## Mroh2a (Maestro heat-like repeat-containing protein family member 2A), Mus musculus

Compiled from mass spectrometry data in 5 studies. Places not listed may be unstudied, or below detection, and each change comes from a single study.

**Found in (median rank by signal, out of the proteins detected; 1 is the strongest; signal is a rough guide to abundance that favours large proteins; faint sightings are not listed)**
testis  rank 5000 of 8400 (1 study)
round spermatids  rank 4600 of 7000 (1 study)

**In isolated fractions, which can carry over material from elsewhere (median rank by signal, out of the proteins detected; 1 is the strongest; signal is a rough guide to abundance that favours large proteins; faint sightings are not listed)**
hippocampus, synaptic membranes  rank 850 of 2900 (1 study)

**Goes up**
sorted male germ cells from mouse testis; early pachytene vs zygotene spermatocytes: quantified only in Early pachytene (n=3)

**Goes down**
testes of adult mice; Mov10l1 conditional knockout vs littermate control: 5.4x (n=5)

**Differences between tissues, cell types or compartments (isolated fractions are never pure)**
Mus musculus; GFP-positive interneurons vs GFP-negative cells, both sham: 3.5x lower (n=6)